# Bos taurus TXLNG – Taxilin gamma [G3X6A9]

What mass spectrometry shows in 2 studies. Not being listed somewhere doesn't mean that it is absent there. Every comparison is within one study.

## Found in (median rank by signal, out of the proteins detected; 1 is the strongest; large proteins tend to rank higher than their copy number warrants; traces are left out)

* MDBK cells (Bos taurus with Caprine alphaherpesvirus 1) | #2000 of 3100 (1 study)
* MDBK cells | #2100 of 3100 (1 study)
* testis | #3000 of 4400 (1 study)